Glycine max LOC100816984 (Dehydrin)

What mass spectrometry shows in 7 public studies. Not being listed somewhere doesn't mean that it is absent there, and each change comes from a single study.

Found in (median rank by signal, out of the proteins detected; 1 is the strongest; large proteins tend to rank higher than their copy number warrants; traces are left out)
- root  no. 190 of 5500 (1 study)
- radicle  no. 250 of 3100 (1 study)
- leaf  no. 510 of 4500 (2 studies, 360 to 650)
- seed  no. 560 of 3500 (1 study)
- tempeh (microbial community with Glycine max)  no. 410 of 1100 (1 study)
- alternative protein food  no. 2300 of 4300 (1 study)